**ZADH2, PKS_ER domain-containing protein, Cavia porcellus [H0W889]**

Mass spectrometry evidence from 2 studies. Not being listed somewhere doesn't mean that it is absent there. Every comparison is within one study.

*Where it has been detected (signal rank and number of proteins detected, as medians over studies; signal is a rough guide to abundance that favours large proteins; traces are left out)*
retina: #3100 of 6600 (1 study)
choroid: #3200 of 6700 (1 study)
sclera: #3400 of 6100 (1 study)

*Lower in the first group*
left ventricle free wall of guinea pig hearts | aortic constriction plus isoproterenol heart failure vs sham control | 1.4× (n=4)